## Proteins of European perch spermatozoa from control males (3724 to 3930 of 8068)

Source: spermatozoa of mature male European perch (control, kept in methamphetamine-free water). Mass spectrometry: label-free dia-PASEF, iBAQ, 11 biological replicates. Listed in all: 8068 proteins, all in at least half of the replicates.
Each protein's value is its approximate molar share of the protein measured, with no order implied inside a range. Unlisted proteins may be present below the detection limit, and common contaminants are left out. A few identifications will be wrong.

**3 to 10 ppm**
symbol	protein
EPR50_G00001650	Sugar phosphate transporter domain-containing protein
EPR50_G00002880	SAM domain-containing protein
EPR50_G00004640	AP-1 complex subunit gamma
EPR50_G00004770	Myocardial zonula adherens protein
EPR50_G00008190	Lymphocyte-specific protein 1-like
EPR50_G00008850	Peroxisomal membrane protein PEX16
EPR50_G00008890	ZP domain-containing protein
EPR50_G00013430	TFIID subunit TAF5 NTD2 domain-containing protein
EPR50_G00025220	Uncharacterized protein
EPR50_G00028430	PNK FHA domain-containing protein
EPR50_G00031370	G-protein coupled receptors family 1 profile domain-containing protein
EPR50_G00031380	BTB domain-containing protein
EPR50_G00038320	receptor protein-tyrosine kinase
EPR50_G00038730	Serotransferrin
EPR50_G00044240	RanBP2-type domain-containing protein
EPR50_G00045590	RAB, member RAS oncogene family-like 6b
EPR50_G00054280	Coiled-coil domain-containing protein 60
EPR50_G00055120	Ral guanine nucleotide dissociation stimulator
EPR50_G00059310	Uncharacterized protein
EPR50_G00060210	DNA-binding protein SATB1-like
EPR50_G00069510	TGF-beta receptor type-2
EPR50_G00070670	Xylose isomerase
EPR50_G00072650	Small monomeric GTPase
EPR50_G00073480	Neurofascin
EPR50_G00075630	RNA helicase
EPR50_G00077860	C2H2-type domain-containing protein
EPR50_G00082290	SEC7 domain-containing protein
EPR50_G00083030	FAM65 N-terminal domain-containing protein
EPR50_G00091880	DAGKc domain-containing protein
EPR50_G00095780	Epidermal growth factor receptor substrate 15-like 1
EPR50_G00096500	Enoyl CoA hydratase domain containing 2
EPR50_G00098330	C2 domain-containing protein
EPR50_G00099650	Adhesion G protein-coupled receptor L2
EPR50_G00100190	Kinesin motor domain-containing protein
EPR50_G00104140	Matrin-type domain-containing protein
EPR50_G00107700	Palmitoyltransferase
EPR50_G00108310	Beta-klotho
EPR50_G00111900	Glypican-3
EPR50_G00114860	non-specific serine/threonine protein kinase
EPR50_G00120520	TRAF3-interacting protein 1 N-terminal domain-containing protein
EPR50_G00121010	Ubiquitin carboxyl-terminal hydrolase
EPR50_G00122780	Collagen IV NC1 domain-containing protein
EPR50_G00123540	RING-type domain-containing protein
EPR50_G00132290	adenylate cyclase
EPR50_G00132470	AIG1-type G domain-containing protein
EPR50_G00132810	pre-mRNA 3' end processing protein WDR33
EPR50_G00145610	C2H2-type domain-containing protein
EPR50_G00147510	CID domain-containing protein
EPR50_G00147910	Chromosomal protein D1-like
EPR50_G00150820	C1q domain-containing protein
EPR50_G00151650	Serum response factor-binding protein 1
EPR50_G00155580	Fas-binding factor 1 C-terminal domain-containing protein
EPR50_G00155930	RH1 domain-containing protein
EPR50_G00160880	AIG1-type G domain-containing protein
EPR50_G00166670	MAM domain-containing protein
EPR50_G00172150	CAP-Gly domain-containing protein
EPR50_G00174360	RRM domain-containing protein
EPR50_G00174710	AAA+ ATPase domain-containing protein
EPR50_G00176000	FAM83 N-terminal domain-containing protein
EPR50_G00177950	Enoyl-CoA hydratase, mitochondrial
EPR50_G00182750	Cation-transporting P-type ATPase N-terminal domain-containing protein
EPR50_G00182760	U1-type domain-containing protein
EPR50_G00184920	GABA(C) receptor
EPR50_G00190370	Headcase middle domain-containing protein
EPR50_G00190450	Calponin-homology (CH) domain-containing protein
EPR50_G00192510	T-lymphoma invasion and metastasis-inducing protein 2-like
EPR50_G00194070	Uncharacterized protein
EPR50_G00196800	SAM domain-containing protein
EPR50_G00202090	Nucleolar protein 10
EPR50_G00210040	Serine-rich coiled-coil domain-containing protein 2-like
EPR50_G00214300	LIM zinc-binding domain-containing protein
EPR50_G00216180	Neuralized-like protein 2
EPR50_G00219110	Kinase
EPR50_G00223740	Mitochondrial import inner membrane translocase subunit Tim21
EPR50_G00227210	CIP2A N-terminal domain-containing protein
EPR50_G00227620	Ion transport domain-containing protein
EPR50_G00238660	IF rod domain-containing protein
EPR50_G00239470	G-patch domain-containing protein
EPR50_G00244100	Autophagy-related protein 16 domain-containing protein
KATNB1	Katanin p80 WD40 repeat-containing subunit B1
PFLUV_G00004340	LRRCT domain-containing protein
PFLUV_G00004800	Xylosyltransferase 1
PFLUV_G00008190	MHD domain-containing protein
PFLUV_G00008210	Uncharacterized protein
PFLUV_G00008540	Mast/stem cell growth factor receptor
PFLUV_G00010070	Long-chain-fatty-acid--CoA ligase
PFLUV_G00010450	Sphingomyelin synthase-like domain-containing protein
PFLUV_G00024120	DIX domain-containing protein
PFLUV_G00025030	FH2 domain-containing protein
PFLUV_G00027940	C2H2-type domain-containing protein
PFLUV_G00028440	Fumarylacetoacetase
PFLUV_G00029730	Protein inhibitor of activated STAT, 1a
PFLUV_G00029820	Milk fat globule-EGF factor 8 protein a
PFLUV_G00031840	sn-1-specific diacylglycerol lipase
PFLUV_G00032280	PLAT domain-containing protein
PFLUV_G00035190	Alpha-ketoglutarate-dependent dioxygenase FTO
PFLUV_G00036750	DIS3-like exonuclease 1
PFLUV_G00038650	C1q domain-containing protein
PFLUV_G00040830	SCA7 domain-containing protein
PFLUV_G00041440	Transforming acidic coiled-coil-containing protein C-terminal domain-containing protein
PFLUV_G00044420	Rootletin-like coiled-coil domain-containing protein
PFLUV_G00044870	Zinc finger piccolo-type domain-containing protein
PFLUV_G00053470	Tubulin alpha chain
PFLUV_G00057750	TIR domain-containing protein
PFLUV_G00058990	Rho-GAP domain-containing protein
PFLUV_G00062110	Potassium channel voltage dependent KCNQ C-terminal domain-containing protein
PFLUV_G00062460	IF rod domain-containing protein
PFLUV_G00064010	PDZ domain-containing protein
PFLUV_G00064960	Splicing factor 3A subunit 1
PFLUV_G00068740	2-oxoglutarate dehydrogenase complex component E1
PFLUV_G00077600	C2H2-type domain-containing protein
PFLUV_G00078260	RBR-type E3 ubiquitin transferase
PFLUV_G00078450	KIND domain-containing protein
PFLUV_G00086920	Guanine nucleotide-binding protein-like 1
PFLUV_G00088510	PH domain-containing protein
PFLUV_G00089290	Myotubularin phosphatase domain-containing protein
PFLUV_G00094580	G2 and S phase-expressed protein 1 N-terminal domain-containing protein
PFLUV_G00095030	Structural maintenance of chromosomes protein
PFLUV_G00096740	Myb-like domain-containing protein
PFLUV_G00099770	Protein kinase domain-containing protein
PFLUV_G00101090	PHD and RING finger domain-containing protein 1
PFLUV_G00101960	Methyltransferase domain-containing protein
PFLUV_G00107320	Gypsy retrotransposon integrase-like protein 1
PFLUV_G00109260	LEM domain-containing protein
PFLUV_G00110040	Coiled-coil domain-containing protein 181
PFLUV_G00111950	Ig-like domain-containing protein
PFLUV_G00113050	dTMP kinase
PFLUV_G00115130	Ras-like protein family member 11B
PFLUV_G00115900	Uncharacterized protein
PFLUV_G00116810	polynucleotide adenylyltransferase
PFLUV_G00120250	UV-stimulated scaffold protein A
PFLUV_G00120930	Zinc-binding protein A33-like
PFLUV_G00122500	SAM-dependent MTase RsmB/NOP-type domain-containing protein
PFLUV_G00124750	RING-type E3 ubiquitin transferase
PFLUV_G00125060	PPIase FKBP-type domain-containing protein
PFLUV_G00128830	C2H2-type domain-containing protein
PFLUV_G00128910	Tyr recombinase domain-containing protein
PFLUV_G00129810	Trimethylguanosine synthase
PFLUV_G00132130	Fibrinogen C-terminal domain-containing protein
PFLUV_G00133480	BTB domain-containing protein
PFLUV_G00134520	Oxygen-regulated protein 1
PFLUV_G00134530	IF rod domain-containing protein
PFLUV_G00134640	Protein THEM6
PFLUV_G00135030	Gap junction protein
PFLUV_G00135040	Iron-sulfur cluster assembly factor IBA57, mitochondrial
PFLUV_G00135310	DNA replication licensing factor MCM4
PFLUV_G00136780	non-specific serine/threonine protein kinase
PFLUV_G00138260	Junctophilin
PFLUV_G00139570	Phosphatidylinositol 3-kinase regulatory subunit beta
PFLUV_G00145300	Caspase
PFLUV_G00146740	POU domain protein
PFLUV_G00152810	RNA polymerase II subunit A C-terminal domain phosphatase
PFLUV_G00154510	SOCS box domain-containing protein
PFLUV_G00156630	Lipid scramblase CLPTM1L
PFLUV_G00162150	Rap1 GTPase-GDP dissociation stimulator 1
PFLUV_G00166080	Death domain-containing protein
PFLUV_G00166430	RING-type domain-containing protein
PFLUV_G00171350	C2H2-type domain-containing protein
PFLUV_G00171750	Uncharacterized protein
PFLUV_G00172590	THAP-type domain-containing protein
PFLUV_G00174820	Small monomeric GTPase
PFLUV_G00175040	Nucleotide exchange factor Fes1 domain-containing protein
PFLUV_G00176040	PHD-type domain-containing protein
PFLUV_G00176920	UBA domain-containing protein
PFLUV_G00179610	F-box domain-containing protein
PFLUV_G00182820	Peroxisome assembly protein 12
PFLUV_G00184300	FCS-type domain-containing protein
PFLUV_G00189820	Zinc-hook domain-containing protein
PFLUV_G00194490	Potassium channel domain-containing protein
PFLUV_G00196940	Ig-like domain-containing protein
PFLUV_G00197240	Nuclear protein MDM1
PFLUV_G00197630	THAP-type domain-containing protein
PFLUV_G00198180	SH3 domain-containing protein
PFLUV_G00200050	Neurofilament medium polypeptide
PFLUV_G00202360	Golgin subfamily A conserved domain-containing protein
PFLUV_G00203560	Fibrillar collagen NC1 domain-containing protein
PFLUV_G00210930	Protein kinase domain-containing protein
PFLUV_G00211210	PH domain-containing protein
PFLUV_G00217830	Galectin
PFLUV_G00221180	S1 motif domain-containing protein
PFLUV_G00224050	F-box only protein
PFLUV_G00232470	E2F/DP family winged-helix DNA-binding domain-containing protein
PFLUV_G00233850	Ribosome receptor lysine/proline rich domain-containing protein
PFLUV_G00234140	non-specific serine/threonine protein kinase
PFLUV_G00235370	Cortactin-binding protein-2 N-terminal domain-containing protein
PFLUV_G00237590	Uncharacterized protein
PFLUV_G00239680	SAM domain-containing protein
PFLUV_G00240320	pyridoxal 5-phosphate synthase
PFLUV_G00240600	Long-chain-fatty-acid--CoA ligase
PFLUV_G00240810	Rho GTPase-activating protein 27
PFLUV_G00240950	Collagen, type I, alpha 1b
PFLUV_G00244050	Mitogen-activated protein kinase
PFLUV_G00253970	Fibrillar collagen NC1 domain-containing protein
PFLUV_G00255570	Solute carrier organic anion transporter family member
PFLUV_G00256540	C2H2-type domain-containing protein
PFLUV_G00259060	NACHT domain-containing protein
PFLUV_G00259500	Muscle-restricted coiled-coil protein
PFLUV_G00262280	Rab-GAP TBC domain-containing protein
PFLUV_G00262620	FYVE, RhoGEF and PH domain-containing protein 6
PFLUV_G00263810	Myb/SANT-like DNA-binding domain-containing protein
PFLUV_G00264070	Ras-related protein Rab-8A
PFLUV_G00269270	ATPase AAA-type core domain-containing protein
PFLUV_G00270650	Collagen alpha-1(XXVIII) chain
PFLUV_G00276650	Origin recognition complex subunit 4
PFLUV_G00276960	Phosphoinositide phospholipase C
PFLUV_G00277700	BZIP domain-containing protein
PLO1	protein-lysine 6-oxidase